Zymomonas mobilis ZMO0478 (Two component transcriptional regulator, winged helix family)

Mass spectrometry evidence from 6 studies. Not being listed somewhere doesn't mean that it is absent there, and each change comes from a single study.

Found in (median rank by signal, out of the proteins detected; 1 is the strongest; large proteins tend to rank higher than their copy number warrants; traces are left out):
- cultured cells — rank 490 of 1500 (6 studies, 210 to 560)

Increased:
- cell pellets of Zymomonas mobilis ZM4 expressing Caulobacter crescentus glycosyl hydrolase GH3; sucrose-adapted growth vs glucose growth: 1.6× (n=3)
- extracellular fraction (culture supernatant) of Zymomonas mobilis ZM4 expressing Caulobacter crescentus glycosyl hydrolase GH3; cellobiose-adapted growth vs glucose growth: 1.8× (n=3)
- extracellular fraction (culture supernatant) of Zymomonas mobilis ZM4 expressing Caulobacter crescentus glycosyl hydrolase GH3; sucrose-adapted growth vs glucose growth: 1.5× (n=3)
- Zymomonas mobilis ZM4 cultures grown anaerobically; 0.1 M isobutanol vs untreated minimal medium: 1.5× (n=4)
- Zymomonas mobilis ZM4 cultures grown anaerobically; 0.15 M isobutanol vs untreated minimal medium: 1.9× (n=4)

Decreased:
- Zymomonas mobilis ZM4 cultures grown anaerobically; 25% hydrolysate vs minimal medium: 1.9× (n=3)
- Zymomonas mobilis ZM4 cultures grown anaerobically; 50% hydrolysate vs minimal medium: 1.7× (n=3)